## MGAL_10B027742 (Ribosomal protein S6 kinase), Mytilus galloprovincialis [A0A8B6C8G8]

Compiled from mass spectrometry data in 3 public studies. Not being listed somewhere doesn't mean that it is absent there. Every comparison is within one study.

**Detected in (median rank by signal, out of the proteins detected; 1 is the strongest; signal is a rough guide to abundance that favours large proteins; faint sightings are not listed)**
- gill: rank 220 of 3600 (1 study)
- hemocytes: rank 120 of 1100 (1 study)
- oocytes: rank 690 of 2700 (1 study)